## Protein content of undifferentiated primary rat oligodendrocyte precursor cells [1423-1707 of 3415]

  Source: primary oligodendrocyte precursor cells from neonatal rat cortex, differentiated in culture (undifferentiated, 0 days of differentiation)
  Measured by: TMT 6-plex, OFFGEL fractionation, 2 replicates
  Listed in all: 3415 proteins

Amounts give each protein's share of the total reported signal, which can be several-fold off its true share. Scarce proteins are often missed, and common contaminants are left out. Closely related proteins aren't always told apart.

| gene | protein | share (ppm) | seen in |
| --- | --- | --- | --- |
| Msmo1 | Methylsterol monooxygenase 1 | 120 | 2/2 |
| Eif2s2 | Eukaryotic translation initiation factor 2, subunit 2 (Beta) | 120 | 2/2 |
| Etfdh | Electron transfer flavoprotein-ubiquinone oxidoreductase, mitochondrial | 120 | 2/2 |
| Arfip1 | Arfaptin-1 | 120 | 2/2 |
| Spryd4 | SPRY domain-containing protein 4 | 120 | 2/2 |
| Slc22a17 | Solute carrier family 22 member 17 | 120 | 2/2 |
| Acaa1a/Acaa1b | 3-ketoacyl-CoA thiolase A, peroxisomal | 120 | 2/2 |
| Celf2 | CUGBP Elav-like family member 2 | 120 | 2/2 |
| Trio | Triple functional domain protein | 120 | 2/2 |
| Ralb | Ras-related protein Ral-B | 120 | 2/2 |
| Ndufv3 | MIPP65 | 120 | 2/2 |
| Nisch | Nischarin | 120 | 2/2 |
| Pkn2 | Serine/threonine-protein kinase N2 | 120 | 2/2 |
| Ttll12 | Protein Ttll12 | 120 | 2/2 |
| Sh3glb2 | Endophilin-B2 | 120 | 2/2 |
| Rbbp7 | Histone-binding protein RBBP7 | 120 | 2/2 |
| Plpp3 | Phospholipid phosphatase 3 | 120 | 2/2 |
| Pea15 | Astrocytic phosphoprotein PEA-15 | 120 | 2/2 |
| Eps15 | Epidermal growth factor receptor pathway substrate 15 isoform B | 120 | 2/2 |
| Ndufs7 | NADH dehydrogenase (Ubiquinone) Fe-S protein 7 | 120 | 2/2 |
| Vgf | Neurosecretory protein VGF | 120 | 2/2 |
| Asmtl | Protein Asmtl | 120 | 2/2 |
| Cnot9 | CCR4-NOT transcription complex subunit 9 | 120 | 2/2 |
| Gpx4 | Phospholipid hydroperoxide glutathione peroxidase | 120 | 2/2 |
| Uchl3 | Ubiquitin carboxyl-terminal hydrolase isozyme L3 | 120 | 2/2 |
| B1WC88 | UPF0729 protein C18orf32 homolog | 120 | 2/2 |
| Mog | Myelin-oligodendrocyte glycoprotein | 120 | 2/2 |
| Nmral1 | NmrA-like family domain-containing protein 1 | 120 | 2/2 |
| Ttf2 | Protein Ttf2 | 120 | 2/2 |
| Faf1 | FAS-associated factor 1 | 120 | 2/2 |
| Strn | Striatin | 120 | 2/2 |
| RGD1311703 | Protein RGD1311703 | 120 | 2/2 |
| Xrn2 | 5-3 exoribonuclease 2 (Predicted), isoform CRA_c | 120 | 2/2 |
| Ftl1/Ripor2 | Ferritin light chain 1 | 120 | 2/2 |
| Hsdl2 | Hydroxysteroid dehydrogenase-like protein 2 | 120 | 2/2 |
| Akap17a | LOC288526 protein | 120 | 2/2 |
| Mpc2 | Mitochondrial pyruvate carrier 2 | 120 | 2/2 |
| Rab4b | Ras-related protein Rab-4B | 120 | 2/2 |
| Bckdhb | 2-oxoisovalerate dehydrogenase subunit beta, mitochondrial | 120 | 2/2 |
| Rbm12 | Protein LOC100910990 | 120 | 2/2 |
| Dhx30 | ATP-dependent RNA helicase DHX30 | 120 | 2/2 |
| Ptpn23 | Tyrosine-protein phosphatase non-receptor type 23 | 120 | 2/2 |
| Glb1 | Beta-galactosidase | 120 | 2/2 |
| Urod | Uroporphyrinogen decarboxylase | 120 | 2/2 |
| Gigyf2 | Protein Gigyf2 | 120 | 1/2 |
| Rida | 2-iminobutanoate/2-iminopropanoate deaminase | 120 | 2/2 |
| Polr1c | Polymerase (RNA) I polypeptide C | 120 | 2/2 |
| Tmod2 | Tropomodulin-2 | 120 | 2/2 |
| Colgalt2 | Protein Colgalt2 | 120 | 2/2 |
| Dpp8 | Dipeptidylpeptidase 8 (Predicted), isoform CRA_b | 120 | 2/2 |
| Slc25a12 | Electrogenic aspartate/glutamate antiporter SLC25A12, mitochondrial | 120 | 2/2 |
| Atp6v1c1 | V-type proton ATPase subunit C 1 | 120 | 2/2 |
| Cd47 | Leukocyte surface antigen CD47 | 120 | 2/2 |
| Psme2 | Proteasome activator complex subunit 2 | 120 | 2/2 |
| Bsg | Basigin | 120 | 2/2 |
| Mt-nd1 | NADH-ubiquinone oxidoreductase chain 1 | 120 | 2/2 |
| Crat | Carnitine O-acetyltransferase | 120 | 2/2 |
| Pelp1 | Proline-, glutamic acid- and leucine-rich protein 1 | 120 | 1/2 |
| Ubr2 | UBR2 protein | 120 | 2/2 |
| Tsta3 | Protein Tsta3 | 120 | 2/2 |
| Actn1 | Alpha-actinin-1 | 120 | 2/2 |
| Rtkn | Rhotekin | 120 | 2/2 |
| Lsm14a | Lsm14a protein | 120 | 2/2 |
| Vps52 | Vacuolar protein sorting-associated protein 52 homolog | 120 | 1/2 |
| RGD1564420 | Protein RGD1564420 | 120 | 1/2 |
| Aldh4a1 | Delta-1-pyrroline-5-carboxylate dehydrogenase, mitochondrial | 120 | 2/2 |
| Top1 | DNA topoisomerase 1 | 120 | 2/2 |
| LOC501282 | Protein LOC501282 | 120 | 2/2 |
| Lamtor2 | Protein Lamtor2 | 120 | 2/2 |
| Nub1 | Protein Nub1 | 120 | 2/2 |
| Syt11 | Synaptotagmin-11 | 120 | 2/2 |
| Mcm5 | DNA helicase | 120 | 2/2 |
| Map7 | Protein Map7 | 120 | 2/2 |
| Hspa13 | Heat shock 70 kDa protein 13 | 120 | 2/2 |
| Spcs3 | Signal peptidase complex subunit 3 | 110 | 2/2 |
| Epm2aip1 | Protein Epm2aip1 | 110 | 2/2 |
| Glod4 | Glyoxalase domain-containing protein 4 | 110 | 2/2 |
| Hspa14 | Heat shock 70 kDa protein 14 | 110 | 2/2 |
| Dtd1 | D-tyrosyl-tRNA(Tyr) deacylase | 110 | 2/2 |
| Gpm6b | Neuronal membrane glycoprotein M6-b | 110 | 2/2 |
| Ciao1 | Probable cytosolic iron-sulfur protein assembly protein CIAO1 | 110 | 2/2 |
| Gbp2 | Guanylate-binding protein 2 | 110 | 1/2 |
| Nploc4 | Nuclear protein localization protein 4 homolog | 110 | 2/2 |
| Nedd4l | Protein Nedd4l | 110 | 2/2 |
| Vps4b | Protein Vps4b | 110 | 2/2 |
| Pdxp | Chronophin | 110 | 2/2 |
| Fkbp8 | Peptidyl-prolyl cis-trans isomerase FKBP8 | 110 | 2/2 |
| Septin3 | Neuronal-specific septin-3 | 110 | 2/2 |
| Phpt1 | Phosphohistidine phosphatase 1 (Predicted), isoform CRA_a | 110 | 2/2 |
| Wasl | Actin nucleation-promoting factor WASL | 110 | 2/2 |
| Apeh | Acylamino-acid-releasing enzyme | 110 | 2/2 |
| Tubb4b | Tubulin beta-4B chain | 110 | 2/2 |
| Ubqln2 | Protein Ubqln2 | 110 | 2/2 |
| Copz1 | Coatomer protein complex, subunit zeta 1 (Predicted) | 110 | 2/2 |
| Vta1 | Protein Vta1 | 110 | 2/2 |
| Nudt2 | Bis(5'-nucleosyl)-tetraphosphatase [asymmetrical] | 110 | 2/2 |
| Gna13 | Guanine nucleotide-binding protein subunit alpha-13 | 110 | 2/2 |
| Trip11 | Protein Trip11 | 110 | 2/2 |
| Ewsr1 | Ewing sarcoma breakpoint region 1 | 110 | 2/2 |
| Ctnnd1 | Catenin (Cadherin associated protein), delta 1 (Predicted), isoform CRA_a | 110 | 2/2 |
| Oga | Protein O-GlcNAcase | 110 | 2/2 |
| Usp47 | Ubiquitin carboxyl-terminal hydrolase | 110 | 2/2 |
| Vps18 | Protein Vps18 | 110 | 2/2 |
| Golgb1 | Rat GCP360 | 110 | 2/2 |
| Pdcd6 | Programmed cell death protein 6 | 110 | 2/2 |
| Pgm2 | Pgm2 protein | 110 | 2/2 |
| Gria2 | Glutamate receptor 2 | 110 | 2/2 |
| Rabep1 | Rab GTPase-binding effector protein 1 | 110 | 2/2 |
| Mapre3 | Microtubule-associated protein RP/EB family member 3 | 110 | 2/2 |
| Ap1s1 | Adaptor protein complex AP-1, sigma 1 (Predicted), isoform CRA_b | 110 | 2/2 |
| Otud6b | OTU domain containing 6B (Predicted), isoform CRA_b | 110 | 2/2 |
| Tmem43 | Transmembrane protein 43 | 110 | 2/2 |
| Mrpl46 | Large ribosomal subunit protein mL46 | 110 | 2/2 |
| Fsd1 | Fsd1 protein | 110 | 2/2 |
| Adsl | Adenylosuccinate lyase | 110 | 2/2 |
| Cnpy3 | Protein Cnpy3 | 110 | 2/2 |
| Htatsf1 | HIV TAT specific factor 1 (Predicted) | 110 | 2/2 |
| Dclk2 | Serine/threonine-protein kinase DCLK2 | 110 | 2/2 |
| LOC100909464 | Protein LOC100909464 | 110 | 2/2 |
| Atp6v1h | ATPase, H+ transporting, lysosomal V1 subunit H | 110 | 2/2 |
| Nap1l5 | Nucleosome assembly protein 1-like 5 | 110 | 2/2 |
| Ubxn4 | UBX domain-containing protein 4 | 110 | 2/2 |
| Nutf2 | Nuclear transport factor 2 | 110 | 2/2 |
| Guk1 | Guanylate kinase | 110 | 2/2 |
| Itpa | Inosine triphosphate pyrophosphatase | 110 | 2/2 |
| Wasf1 | Actin-binding protein WASF1 | 110 | 2/2 |
| Sox2 |  | 110 | 2/2 |
| Ptp4a2/Ptp4a1 | Protein tyrosine phosphatase type IVA 2 | 110 | 2/2 |
| Golga2 | Golgin subfamily A member 2 | 110 | 2/2 |
| Lgmn | Legumain | 110 | 2/2 |
| Sf1 | Protein Sf1 | 110 | 2/2 |
| Slc27a4 | Protein Slc27a4 | 110 | 2/2 |
| Tma7 | Uncharacterized protein | 110 | 2/2 |
| Plcb3 | 1-phosphatidylinositol 4,5-bisphosphate phosphodiesterase beta-3 | 110 | 2/2 |
| Ncbp2 | Nuclear cap-binding protein subunit 2 | 110 | 2/2 |
| Lnpep | Leucyl-cystinyl aminopeptidase | 110 | 2/2 |
| Dpy19l1 | Protein C-mannosyl-transferase DPY19L1 | 110 | 2/2 |
| Chd8/Chd6 | Chromodomain-helicase-DNA-binding protein 8 | 110 | 2/2 |
| Acsl3 | Fatty acid CoA ligase Acsl3 | 110 | 2/2 |
| Eif4g3 | Eukaryotic translation initiation factor 4 gamma, 3 (Predicted), isoform CRA_a | 110 | 2/2 |
| Kpna3 | Importin subunit alpha | 110 | 2/2 |
| Dnajc3 | DnaJ homolog subfamily C member 3 | 110 | 2/2 |
| Csad | Cysteine sulfinic acid decarboxylase | 110 | 2/2 |
| Hepacam | Protein Hepacam | 110 | 2/2 |
| Rab6b | Protein Rab6b | 110 | 1/2 |
| Flii | Flightless I homolog (Drosophila) | 110 | 2/2 |
| Cope | Coatomer protein complex, subunit epsilon | 110 | 2/2 |
| Pnn | Protein Pnn | 110 | 2/2 |
| Map7d1 | Protein Map7d1 | 110 | 2/2 |
| Coa3 | Protein Coa3 | 110 | 1/2 |
| Cpox | Oxygen-dependent coproporphyrinogen-III oxidase, mitochondrial | 110 | 2/2 |
| Dcx | Neuronal migration protein doublecortin | 100 | 2/2 |
| Homer1 | Homer protein homolog 1 | 100 | 2/2 |
| Ube2k | Huntingtin interacting protein 2 (Predicted), isoform CRA_a | 100 | 2/2 |
| Chmp1a | Protein Chmp1a | 100 | 2/2 |
| Cpt2 | Carnitine O-palmitoyltransferase 2, mitochondrial | 100 | 2/2 |
| Eloc | Elongin-C | 100 | 2/2 |
| Pfdn6 | H2-K region expressed gene 2, rat orthologue | 100 | 2/2 |
| Tsnax | Translin-associated protein X | 100 | 2/2 |
| Eif2a | Eukaryotic translation initiation factor 2 subunit 1 | 100 | 2/2 |
| Hmbs | Porphobilinogen deaminase | 100 | 2/2 |
| Ap3b1 | Adaptor-related protein complex 3, beta 1 subunit (Predicted), isoform CRA_b | 100 | 2/2 |
| Lhpp | Phospholysine phosphohistidine inorganic pyrophosphate phosphatase | 100 | 2/2 |
| Atg7 | Ubiquitin-like modifier-activating enzyme ATG7 | 100 | 2/2 |
| Hs2st1 | Heparan sulfate 2-O-sulfotransferase 1, isoform CRA_a | 100 | 1/2 |
| Nup155 | Nuclear pore complex protein Nup155 | 100 | 1/2 |
| Rap2c | Protein Rap2c | 100 | 2/2 |
| Hax1 | HCLS1-associated protein X-1 | 100 | 2/2 |
| Fkbp5 | FK506 binding protein 5 | 100 | 2/2 |
| Sumo1 | Small ubiquitin-related modifier 1 | 100 | 2/2 |
| Acyp2 | Acylphosphatase-2 | 100 | 2/2 |
| Akap8 | A-kinase anchor protein 8 | 100 | 2/2 |
| Ubl4a | Ubiquitin-like protein 4A | 100 | 2/2 |
| Mdp1 | Protein Mdp1 | 100 | 2/2 |
| H1-0 | Histone H1.0 | 100 | 2/2 |
| Gdpd1 | Lysophospholipase D GDPD1 | 100 | 2/2 |
| Edc4 | Enhancer of mRNA-decapping protein 4 | 100 | 2/2 |
| Rabac1 | Prenylated Rab acceptor protein 1 | 100 | 2/2 |
| Gclm | Glutamate--cysteine ligase regulatory subunit | 100 | 2/2 |
| Asl | Argininosuccinate lyase | 100 | 2/2 |
| Cnot1 | Protein Cnot1 | 100 | 2/2 |
| Akr7a2 | Aflatoxin B1 aldehyde reductase member 2 | 100 | 2/2 |
| Hectd4 | Protein Hectd4 | 100 | 2/2 |
| Slc25a20 | Mitochondrial carnitine/acylcarnitine carrier protein | 100 | 2/2 |
| Anxa1 | Annexin A1 | 100 | 1/2 |
| Cluh | Clustered mitochondria protein homolog | 100 | 2/2 |
| Pgp | Glycerol-3-phosphate phosphatase | 100 | 2/2 |
| Ubl5 | Protein Ubl5 | 99 | 2/2 |
| Czib | CXXC motif containing zinc binding protein | 99 | 2/2 |
| Tfam | Transcription factor A, mitochondrial | 99 | 2/2 |
| Snw1 | Protein Snw1 | 99 | 2/2 |
| Ntmt1 | N-terminal Xaa-Pro-Lys N-methyltransferase 1 | 99 | 2/2 |
| Sympk | Protein Sympk | 99 | 2/2 |
| Emc10 | ER membrane protein complex subunit 10 | 98 | 2/2 |
| Epn1 | Epsin-1 | 98 | 2/2 |
| Adpgk | ADP-dependent glucokinase, isoform CRA_a | 98 | 2/2 |
| Mtx2 | Metaxin 2 | 98 | 2/2 |
| Pdcd4 | Programmed cell death protein 4 | 98 | 2/2 |
| Cdc42bpb | Serine/threonine-protein kinase MRCK beta | 98 | 2/2 |
| Slc12a2 | Na-K-Cl cotransporter | 98 | 2/2 |
| Ncoa5 | Nuclear receptor coactivator 5 (Predicted) | 97 | 2/2 |
| Atxn2 | Protein Atxn2 | 97 | 2/2 |
| Ssr1 | Translocon-associated protein subunit alpha | 97 | 2/2 |
| Uqcrfs1 | Cytochrome b-c1 complex subunit Rieske, mitochondrial | 97 | 2/2 |
| Epb4.1 | Protein Epb4.1 | 97 | 2/2 |
| Tsn | Translin | 97 | 2/2 |
| Creld1 | Protein disulfide isomerase Creld1 | 97 | 2/2 |
| Nherf1 | Na(+)/H(+) exchange regulatory cofactor NHE-RF1 | 97 | 2/2 |
| Fdft1 | Squalene synthase | 96 | 2/2 |
| Capza1 | F-actin-capping protein subunit alpha-1 | 96 | 2/2 |
| Nucb2 | Nucleobindin-2 | 96 | 1/2 |
| Rcn2 | Reticulocalbin-2 | 96 | 2/2 |
| Vcpip1 | Deubiquitinating protein VCPIP1 | 96 | 1/2 |
| Cadm4 | Cell adhesion molecule 4 | 96 | 2/2 |
| Hdgfl3 | Hepatoma-derived growth factor-related protein 3 | 95 | 2/2 |
| Get1 | Guided entry of tail-anchored proteins factor 1 | 95 | 2/2 |
| Mrpl21 | Mitochondrial ribosomal protein L21 (Predicted), isoform CRA_a | 95 | 2/2 |
| Eny2 | Transcription and mRNA export factor ENY2 | 95 | 2/2 |
| Sod1 | Superoxide dismutase [Cu-Zn] | 95 | 2/2 |
| Ctbp2 | C-terminal-binding protein 2 | 95 | 1/2 |
| Snu13 | NHP2-like protein 1 | 95 | 2/2 |
| Carhsp1 | Calcium-regulated heat stable protein 1 | 94 | 2/2 |
| Cnot3 | Protein Cnot3 | 94 | 2/2 |
| Scamp1 | Secretory carrier-associated membrane protein 1 | 94 | 2/2 |
| Sec11c | Signal peptidase complex catalytic subunit SEC11C | 94 | 2/2 |
| Snap29 | Synaptosomal-associated protein 29 | 94 | 2/2 |
| Hibch | 3-hydroxyisobutyryl-CoA hydrolase, mitochondrial | 94 | 2/2 |
| Hmgb2 | High mobility group protein B2 | 94 | 2/2 |
| Arl1 | ADP-ribosylation factor-like protein 1 | 94 | 2/2 |
| Stam | Protein Stam | 94 | 2/2 |
| Txndc17 | Protein Txndc17 | 94 | 2/2 |
| Ccdc53 | Protein Ccdc53 | 94 | 2/2 |
| Sec63 | Protein Sec63 | 93 | 2/2 |
| Rock2 | Rho-associated protein kinase 2 | 93 | 2/2 |
| Cstf1 | Cleavage stimulation factor subunit 1 | 93 | 2/2 |
| Rps6ka3 | Ribosomal protein S6 kinase | 93 | 2/2 |
| Rabgap1 | G protein-coupled receptor 21 (Predicted), isoform CRA_a | 93 | 2/2 |
| Plod3 | Multifunctional procollagen lysine hydroxylase and glycosyltransferase LH3 | 93 | 2/2 |
| Serinc5 | Serine incorporator 5 | 93 | 2/2 |
| Snx18 | Sorting nexin | 93 | 2/2 |
| Cldn11 | Claudin-11 | 93 | 1/2 |
| Dis3 | Dis3 protein | 93 | 2/2 |
| Tspan7 | Tetraspanin | 93 | 2/2 |
| Rhob | Rho-related GTP-binding protein RhoB | 92 | 2/2 |
| Hmgb1 | High mobility group protein B1 | 92 | 2/2 |
| Tnr | Tenascin-R | 92 | 2/2 |
| Rrp12 | Protein Rrp12 | 92 | 2/2 |
| Hspa4l | Heat shock 70 kDa protein 4L | 92 | 2/2 |
| Armc8 | Armc8 protein | 92 | 2/2 |
| Huwe1 | E3 ubiquitin-protein ligase HUWE1 | 91 | 2/2 |
| Mien1 | Protein LOC690831 | 91 | 2/2 |
| Far1 | Fatty acyl-CoA reductase 1 | 91 | 2/2 |
| Ddrgk1 | Protein Ddrgk1 | 91 | 2/2 |
| Mtmr9 | Myotubularin-related protein | 91 | 2/2 |
| Ywhab | 14-3-3 protein beta/alpha | 91 | 2/2 |
| Mccc2 | Methylcrotonoyl-CoA carboxylase beta chain, mitochondrial | 90 | 2/2 |
| Hexb | Beta-hexosaminidase subunit beta | 90 | 2/2 |
| Rap2b | Ras-related protein Rap-2b | 90 | 2/2 |
| Opa1 | Dynamin-like GTPase OPA1, mitochondrial | 90 | 2/2 |
| Ltn1 | Protein Ltn1 | 90 | 1/2 |
| Ipo7 | Importin 7 (Predicted), isoform CRA_c | 90 | 2/2 |
| Hibadh | 3-hydroxyisobutyrate dehydrogenase, mitochondrial | 90 | 2/2 |
| Agpat3 | Agpat3 protein | 90 | 2/2 |
| Srp19 | Protein Srp19 | 90 | 2/2 |
| Ssrp1 | FACT complex subunit SSRP1 | 89 | 2/2 |
| Kras | GTPase KRas | 89 | 2/2 |
| Vamp7 | Vesicle-associated membrane protein 7 | 89 | 2/2 |
| Ccdc124 | Protein Ccdc124 | 89 | 2/2 |
| Rab23 | Protein Rab23 | 89 | 2/2 |
| Sirpa | Tyrosine-protein phosphatase non-receptor type substrate 1 | 89 | 2/2 |
| Dnajc13 | Protein Dnajc13 | 89 | 2/2 |
| Ranbp3 | Protein Ranbp3 | 89 | 2/2 |
| Gyg1 | Glycogenin-1 | 89 | 2/2 |
| Nudt16l1 | Nudt16l1 protein | 89 | 2/2 |
| Mpst | 3-mercaptopyruvate sulfurtransferase | 89 | 2/2 |
| LOC500684 | Protein LOC500684 | 89 | 2/2 |
| Bud31 | Protein BUD31 homolog | 89 | 2/2 |
| Pttg1ip | Pituitary tumor-transforming gene 1 protein-interacting protein | 88 | 1/2 |
| Gabarapl2 | Gamma-aminobutyric acid receptor-associated protein-like 2 | 88 | 2/2 |
| Septin11 | Septin-11 | 88 | 2/2 |
| Calb1 | Calbindin | 88 | 1/2 |
| Plxnb2 | Plexin B2 | 88 | 1/2 |
| Ptpn1 | Tyrosine-protein phosphatase non-receptor type 1 | 88 | 2/2 |
| Cox14 | Cytochrome c oxidase assembly protein COX14 | 88 | 2/2 |
| Ubfd1 | Ubfd1 protein | 88 | 2/2 |